**Mus musculus Dcp1a (mRNA-decapping enzyme 1A)**

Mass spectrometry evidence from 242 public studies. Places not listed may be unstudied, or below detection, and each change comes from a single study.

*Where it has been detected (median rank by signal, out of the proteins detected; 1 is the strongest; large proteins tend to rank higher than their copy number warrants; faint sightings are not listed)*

oocytes and preimplantation embryos | rank 460 of 2600 (1 study)
late 1-cell embryo | rank 670 of 5200 (2 studies, 620 to 730)
1-cell embryo | rank 420 of 2000 (2 studies, 210 to 630)
femur | rank 840 of 6200 (1 study)
pelvis | rank 890 of 6100 (1 study)
MII oocytes | rank 840 of 5200 (3 studies, 730 to 900)
forearm bone | rank 960 of 6400 (1 study)
2-cell embryo | rank 530 of 1800 (2 studies, 320 to 740)
late 2-cell embryo | rank 900 of 5200 (2 studies, 820 to 980)
calvaria | rank 1100 of 4600 (1 study)
ML-1 cells | rank 1400 of 7000 (1 study)
4-cell embryo | rank 830 of 2000 (3 studies, 310 to 1100)
8-cell embryo | rank 920 of 2400 (3 studies, 500 to 1500)
muscle stem cells | rank 1600 of 5900 (2 studies, 90 to 3200)
hepatoma cells | rank 2100 of 8600 (1 study)
lymph node T cells | rank 1900 of 7000 (1 study)
morula | rank 1500 of 4300 (2 studies, 1200 to 1700)
natural killer cells | rank 1600 of 4600 (2 studies, 1100 to 2100)
E0771 cells | rank 1900 of 6000 (1 study)
metaphase II oocytes | rank 1100 of 1600 (1 study)
spleen T cells | rank 1600 of 3300 (1 study)
embryo head | rank 2400 of 7400 (1 study)
blood progenitor cells | rank 2600 of 8300 (1 study)
B cells | rank 2400 of 6800 (2 studies, 2200 to 2500)
mini-oocytes | rank 2200 of 6000 (1 study)
blastocyst | rank 1900 of 4400 (3 studies, 1700 to 2300)
reticulocytes | rank 1500 of 2500 (1 study)
activated B cells | rank 2600 of 7800 (2 studies, 2400 to 2800)
spermatogonia | rank 2300 of 5900 (2 studies, 2200 to 2300)
γδT17 cells | rank 2300 of 6100 (1 study)
cytotoxic T cells | rank 2400 of 6600 (5 studies, 2200 to 2500)
activated CD4+ T cells | rank 2000 of 4600 (2 studies, 2000 to 2100)
spleen B cells | rank 2300 of 5900 (2 studies, 2000 to 2600)
CD8+ T cells | rank 2500 of 6700 (11 studies, middle half 2300 to 2800)
head | rank 2300 of 5800 (1 study)
posterior presomitic mesoderm | rank 2600 of 7400 (1 study)
pluripotent stem cells | rank 2600 of 7000 (1 study)
B16-F10 cells | rank 2600 of 7400 (1 study)
CD4+ T cells | rank 2600 of 7100 (7 studies, 2200 to 3800)
retinal progenitor cells | rank 2100 of 4700 (1 study)
AML12 cells | rank 1900 of 3700 (1 study)
bone marrow pro/pre-B cells | rank 2000 of 4200 (1 study)
anterior presomitic mesoderm | rank 2700 of 7500 (1 study)
bEnd.3 cells | rank 2400 of 5600 (1 study)
spermatocytes | rank 2600 of 7000 (1 study)
LM3 cells | rank 2400 of 5800 (1 study)
somites | rank 2800 of 7500 (1 study)
MIN6 cells | rank 2900 of 8300 (1 study)
spinal cord macrophages | rank 2900 of 8400 (1 study)
Hoxb8 progenitor cells | rank 2300 of 4800 (1 study)
AML cells | rank 2500 of 5600 (1 study)
full-grown oocytes | rank 2200 of 4200 (1 study)
embryo | rank 2500 of 5400 (2 studies)
NIH-3T3 cells | rank 2700 of 6200 (4 studies, 2600 to 3900)
Th2 cells | rank 2900 of 7200 (2 studies, 2900 to 3000)
T cells | rank 2700 of 6100 (3 studies, 2600 to 3000)
IMG microglial cells | rank 3100 of 7700 (2 studies, 2700 to 3400)
embryonic stem cells | rank 2600 of 5200 (21 studies, middle half 2100 to 2800)
activated splenocytes | rank 2600 of 5000 (1 study)
thymus | rank 3200 of 7800 (3 studies, 1800 to 3700)
fetal liver HSPCs | rank 2200 of 3800 (1 study)
immortalized macrophages | rank 2600 of 4900 (1 study)
testis | rank 3300 of 7800 (4 studies, 2900 to 4900)
MutuDC cells | rank 3000 of 6400 (1 study)
cancer-associated fibroblasts | rank 2800 of 5500 (1 study)
Ba/F3 cells | rank 2800 of 5300 (2 studies, 2700 to 2800)
ovary | rank 3400 of 7900 (1 study)
preCFU-E bone marrow progenitors | rank 2500 of 4400 (1 study)
colon epithelial cells | rank 3300 of 7300 (2 studies, 3100 to 3400)
dentate gyrus granule cell layer | rank 2300 of 3700 (1 study)
peritoneal macrophages | rank 3200 of 6800 (1 study)
hematopoietic progenitor cells | rank 3200 of 6600 (1 study)
bone marrow monocytes | rank 2500 of 4100 (1 study)
embryonic fibroblasts | rank 3200 of 6600 (14 studies, middle half 2700 to 3600)
colon epithelium (Mus musculus with Citrobacter rodentium) | rank 3200 of 6300 (1 study)
colon (Mus musculus with Citrobacter rodentium) | rank 2700 of 4700 (1 study)
mIMCD-3 cells | rank 2900 of 5100 (2 studies, 2700 to 3000)
fibroblasts | rank 3200 of 6400 (2 studies, 2500 to 3900)
marginal zone B cells | rank 2800 of 4900 (1 study)
round spermatids | rank 3200 of 6100 (2 studies)
spleen | rank 3500 of 7500 (7 studies, 2200 to 5100)
splenic marginal zone B cells | rank 2800 of 4900 (1 study)
gastruloids | rank 2900 of 5000 (1 study)
large intestine | rank 3500 of 7300 (1 study)
iKras PDAC cells | rank 2900 of 5100 (1 study)
embryonic cerebral cortex | rank 3200 of 6200 (2 studies, 3100 to 3400)
small intestine | rank 3200 of 6000 (2 studies, 2700 to 3700)
preMegE bone marrow progenitors | rank 2700 of 4200 (1 study)
bone marrow neutrophils | rank 2700 of 4200 (1 study)
peritoneal exudate cells | rank 2900 of 4700 (1 study)
KPK cells | rank 2500 of 3700 (1 study)
colon | rank 4000 of 8800 (3 studies, 3200 to 4300)
RAW264.7 cells | rank 3200 of 5700 (2 studies, 2500 to 4000)
lung fibroblasts | rank 3600 of 7100 (1 study)
T-cell blasts | rank 2800 of 4100 (1 study)
pericytes | rank 3100 of 5000 (1 study)
intestinal epithelial cells | rank 3700 of 7300 (1 study)
kidney medullary cells | rank 2800 of 4200 (1 study)
Th17 cells | rank 3000 of 4600 (2 studies, 2000 to 3900)
cultured microglia | rank 3700 of 7000 (1 study)
pancreatic epithelial cells | rank 3200 of 5400 (1 study)
paw skin | rank 3700 of 6900 (2 studies, 3300 to 4100)
BMA3.1A7 cells | rank 3300 of 5500 (1 study)
kidney | rank 3400 of 5900 (5 studies, 2600 to 5300)
neural stem cells | rank 3500 of 6000 (2 studies, 1700 to 5300)
heart | rank 3200 of 4900 (1 study)
BV-2 cells | rank 3600 of 6200 (3 studies, 2600 to 3800)
bone marrow inflammatory monocytes | rank 3800 of 6700 (1 study)
stomach | rank 3900 of 7100 (1 study)
preosteoclasts | rank 3400 of 5600 (1 study)
cortical neurons (Mus musculus with West Nile virus) | rank 3200 of 4800 (1 study)
brain | rank 4300 of 8400 (4 studies, 2400 to 4900)
small cell lung cancer cells | rank 3500 of 5700 (1 study)
MH22a cells | rank 3700 of 6300 (1 study)
lung adenocarcinoma cells | rank 3500 of 5500 (1 study)
gonadal adipose tissue | rank 3800 of 6400 (1 study)
subcutaneous white adipose tissue | rank 3700 of 6100 (1 study)
naive CD8+ T cells | rank 3300 of 4700 (2 studies, 2900 to 3600)
striatum | rank 3800 of 6500 (3 studies, 3300 to 5600)
peritoneal mast cells | rank 3300 of 4700 (1 study)
skin fibroblasts | rank 3500 of 5400 (1 study)
N9 microglia | rank 3800 of 6300 (1 study)
bone marrow-derived macrophages | rank 3800 of 6400 (4 studies, 3100 to 4500)
cortical neurons | rank 3600 of 5500 (6 studies, 2900 to 4600)
pancreatic cancer cells | rank 4100 of 7100 (1 study)
podocytes | rank 4200 of 7400 (1 study)
neocortex | rank 3500 of 5100 (1 study)
CGR8 cells | rank 3800 of 6000 (1 study)
liver sinusoidal endothelial cells | rank 4000 of 6500 (1 study)
kidney tubules | rank 4000 of 6600 (1 study)
glomeruli | rank 4900 of 9700 (1 study)
cardiac outflow tract | rank 3900 of 6200 (1 study)
hippocampal neurons | rank 4500 of 8000 (1 study)
immortalized bone marrow-derived macrophages | rank 4000 of 6300 (1 study)
retina | rank 4100 of 6500 (2 studies, 3600 to 4600)
pancreatic islets | rank 4700 of 8400 (3 studies, 3400 to 5600)
kidney glomerulus | rank 4800 of 8800 (1 study)
prefrontal cortex | rank 4100 of 6400 (1 study)
hippocampus | rank 4300 of 7100 (2 studies, 3300 to 5300)
microglia | rank 4000 of 6300 (3 studies, 3600 to 4100)
bone marrow | rank 4500 of 7600 (2 studies, 4100 to 5000)
lung | rank 4600 of 7900 (5 studies, 3600 to 5500)
pancreas | rank 4600 of 7900 (1 study)
adipose tissue | rank 4200 of 6500 (1 study)
splenic red pulp macrophages | rank 4200 of 6400 (1 study)
Hepa 1-6 cells | rank 4700 of 7800 (1 study)
mast cells | rank 4400 of 6600 (1 study)
cerebral cortex | rank 4500 of 6800 (4 studies, 3900 to 5200)
liver | rank 5100 of 8600 (7 studies, 3200 to 6200)
brain endothelial cells | rank 4700 of 7200 (1 study)
cortical astrocytes | rank 4600 of 6500 (1 study)
primary neurons | rank 6000 of 9200 (1 study)
thalamus | rank 5900 of 8800 (1 study)

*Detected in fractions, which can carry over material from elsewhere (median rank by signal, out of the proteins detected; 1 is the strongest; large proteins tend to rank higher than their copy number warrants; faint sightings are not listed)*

Engelbreth-Holm-Swarm sarcoma, extracellular matrix | rank 320 of 1600 (1 study)
pluripotent stem cells, chromatin | rank 1100 of 5600 (1 study)
iKras PDAC cells, RNA-bound proteins (OOPS interface) | rank 750 of 2600 (1 study)
embryonic stem cells, nucleus | rank 1300 of 6700 (1 study)

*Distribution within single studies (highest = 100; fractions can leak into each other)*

late 1-cell embryo 100, MII oocytes 87, late 2-cell embryo 76, 4-cell embryo 70, down to blastocyst 29
BV-2 cells 100, cultured microglia 93, microglia 26
kidney 100, small intestine 78, large intestine 65, brain 65, down to bone marrow 48
paw skin 100, sciatic nerve 47, dorsal root ganglion 39, dorsal spinal cord 24
fractions of neural stem cells: cytosol 100, whole 61, nucleus 29

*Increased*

blastocyst vs full-grown oocyte, in blastocysts from C57BL/6J female x PWK/PhJ male mice, cultured in vitro from 8-cell embryos vs full-grown oocytes of C57BL/6J female mice: 9.4x (n=2)
untreated culture for 12 h vs 0 h, in cultured early preimplantation embryos of mice: 2.4x (n=2)
Clpp knockout plus Lonp1 knockdown vs control, in immortalized mouse embryonic fibroblasts: 1.6x (n=3)
Pam3CSK4 priming then transfected lipid IVa vs untreated, in immortalized bone-marrow-derived macrophages from mice: 2.3x (n=3)
Neisseria OMVs (50 µg/mL, 24 h) vs PBS, in mouse macrophages in culture: 1.8x (n=3)
8F mini-oocytes (day 21) vs in vivo fully grown oocytes, in oocyte-like cells (mini-oocytes) induced in culture from mouse embryonic stem cells vs fully grown oocytes collected from ovaries of mice: 1.6x (n=3)
24 h activation with anti-CD3/CD28 vs resting, young mice, in naive CD4+ T cells purified from spleens of mice: 2.5x (n=3)
24 h 2D culture of primary hepatocytes vs whole liver, in primary hepatocytes isolated from liver of adult male C57BL/6NTac mice and 2D-cultured vs liver of adult male C57BL/6NTac mice: 1.9x (n=8)
Ube2h conditional knockout vs wild type, in sorted blood reticulocytes of mice: 1.6x (n=3)
Ypel5 conditional knockout vs wild type, in sorted blood reticulocytes of mice: 1.3x (n=3)
Ube2h conditional knockout (Vav1-Cre) vs wild type, in sorted blood reticulocytes of mice: 1.6x (n=3)
Maea conditional knockout (Vav1-Cre) vs wild type, in sorted blood reticulocytes of mice: 1.4x (n=2)

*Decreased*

cycloheximide (12 h) vs untreated (12 h), in cultured early preimplantation embryos of mice: 2x (n=2)
72 h vs 0 h, in mouse embryonic stem cell-derived gastruloids: 1.5x (n=3)
day 4 neutrophils vs day 0 progenitors, control cells, in neutrophils differentiated from mouse Hoxb8 cells for 4 days vs mouse Hoxb8 cell-derived progenitors, before differentiation: 1.8x (n=3)
differentiated enterocyte-like state (Wnt inhibition with IWP-2) vs crypt-like state (Wnt stimulation with CHIR99021), in mini-gut organoids grown from mouse Lgr5+ intestinal stem cells in Matrigel: 1.7x (n=3)
differentiated (Wnt inhibition, IWP-2) vs crypt-like (Wnt stimulation, CHIR99021), in mini-gut organoids grown in Matrigel from mouse Lgr5+ intestinal stem cells: 1.7x (n=3)
4 weeks vs 1 week of age, in kidney of C57BL/6J mice: 2.3x (n=10)
Slc33a1 knockout with empty vector vs Slc33a1 cDNA add-back, in Slc33a1 knockout KPK mouse lung cancer cells: 1.4x (n=3)
cold (5 °C) vs thermoneutral (30 °C), 3 weeks, in subcutaneous white adipose tissue of male C57BL/6J mice: 1.6x (n=5)

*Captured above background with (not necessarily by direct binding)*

Myc-BirA*-TRIM67 deltaRING pull-down vs Myc-BirA* alone, in streptavidin pull-downs of biotinylated proteins from cultured mouse embryonic cortical neurons: 2.4x (n=2)
Homer1 intrabody-TurboID vs control TurboID, in biotinylated proteins captured from hippocampal CA1 pyramidal neurons of mice: 5x (n=4)

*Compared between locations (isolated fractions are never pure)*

liver vs brain, in Mus musculus: 1.5x lower (n=2)
lung vs liver, ZT7, in Mus musculus nuclear extract: 1.9x higher (n=3)
lung vs liver, ZT10, in Mus musculus nuclear extract: 3.2x higher (n=3)
nucleus vs cytosol, in mouse neural stem cells: 3.6x lower (n=4)
exosomes vs parental cell lysate, in Mus musculus T-cell blasts: 2.6x higher (n=3)

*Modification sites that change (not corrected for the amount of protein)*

S162 phosphorylation (Q91YD3): JAK2 V617F vs wild-type JAK2, both untreated, in mouse Ba/F3 pro-B cells expressing JAK2: quantified only in V617F untreated (n=4)
S162 phosphorylation (Q91YD3): ruxolitinib and EPO vs EPO alone, wild-type JAK2, in mouse Ba/F3 pro-B cells expressing JAK2: 1.8x lower (n=4)
S162 phosphorylation (Q91YD3): 450 mOsm/l medium vs 350 mOsm/l control, both at 37 °C, in quiescent primary lung fibroblasts from mice, grown to confluence in culture: 1.5x higher (n=2)
S199 phosphorylation (Q91YD3): insulin stimulation vs no insulin, both untreated, in 3T3-L1 adipocytes differentiated in culture from fibroblasts: 2.8x higher (n=4)
S329 phosphorylation (Q91YD3): insulin (100 nM, 10 min) vs no insulin, in MPQ-treated cells, in mouse 3T3-L1 adipocytes differentiated in culture: quantified only in MPQ insulin (n=4)
S335 phosphorylation (Q91YD3): insulin (100 nM, 10 min) vs no insulin, in control cells, in mouse 3T3-L1 adipocytes differentiated in culture: 1.8x higher (n=6)
S335 phosphorylation (Q91YD3): antimycin A vs untreated, both insulin-stimulated, in mouse 3T3-L1 adipocytes differentiated in culture: 2.2x lower (n=4)
S335 and/or S339 phosphorylation (Q91YD3): MEK inhibitor vs DMSO, in mouse Ba/F3 pro-B cells expressing JAK2 V617F: 1.8x lower (n=4)
S335 and/or S339 phosphorylation (Q91YD3): Ybx1 shRNA knockdown vs non-targeting shRNA, in mouse Ba/F3 pro-B cells expressing JAK2 V617F: 1.6x lower (n=4)
S335 and/or S339 phosphorylation (Q91YD3): 30 min of epiblast-like cell induction vs untreated, in mouse embryonic stem cells (E14TG2a) differentiated towards epiblast-like cells: 5.2x higher (n=4)
S339 phosphorylation (Q91YD3): insulin (100 nM, 10 min) vs no insulin, in control cells, in mouse 3T3-L1 adipocytes differentiated in culture: 1.7x higher (n=6)
S339 phosphorylation (Q91YD3): antimycin A vs untreated, both insulin-stimulated, in mouse 3T3-L1 adipocytes differentiated in culture: 1.6x lower (n=4)
S372 phosphorylation (Q91YD3): MEK inhibitor vs DMSO, in mouse Ba/F3 pro-B cells expressing JAK2 V617F: 1.8x lower (n=4)
S372 phosphorylation (Q91YD3): 72 h of epiblast-like cell induction vs untreated, in mouse embryonic stem cells (E14TG2a) differentiated towards epiblast-like cells: 3.6x lower (n=4)
S372 phosphorylation (Q91YD3): 450 mOsm/l medium vs 350 mOsm/l control, both at 37 °C, in quiescent primary lung fibroblasts from mice, grown to confluence in culture: 1.3x higher (n=2)
S372 phosphorylation (Q91YD3): BVD-523 vs no inhibitor, Erk1 R84S, day 3, in mouse NIH3T3 cell clones stably expressing human Erk1: 2x lower (n=3)
S543 phosphorylation (Q91YD3): EPO vs untreated, wild-type JAK2, in mouse Ba/F3 pro-B cells expressing JAK2: 2.4x lower (n=4)
S543 phosphorylation (Q91YD3): ruxolitinib and EPO vs EPO alone, wild-type JAK2, in mouse Ba/F3 pro-B cells expressing JAK2: 3.7x higher (n=4)
S543 phosphorylation (Q91YD3): 30 min of epiblast-like cell induction vs untreated, in mouse embryonic stem cells (E14TG2a) differentiated towards epiblast-like cells: 3.7x lower (n=4)
S543 phosphorylation (Q91YD3): 72 h of epiblast-like cell induction vs untreated, in mouse embryonic stem cells (E14TG2a) differentiated towards epiblast-like cells: 4.1x lower (n=4)
S545 phosphorylation (Q91YD3): 4OHT induction of cRAF-ErT2 (2 h) vs non-induced, both with DMSO, in Erk1-knockout, Erk2-null mouse embryonic stem cells expressing analogue-sensitive Erk2 Q103A and inducible cRAF-ErT2: 1.5x lower (n=3)
S545 phosphorylation (Q91YD3): 1-NM-PP1 vs DMSO pretreatment, both with 4OHT induction, in Erk1-knockout, Erk2-null mouse embryonic stem cells expressing analogue-sensitive Erk2 Q103A and inducible cRAF-ErT2: 1.7x higher (n=3)
T420 phosphorylation (Q91YD3): 32 °C vs 37 °C, both in 350 mOsm/l medium, in quiescent primary lung fibroblasts from mice, grown to confluence in culture: 1.4x higher (n=2)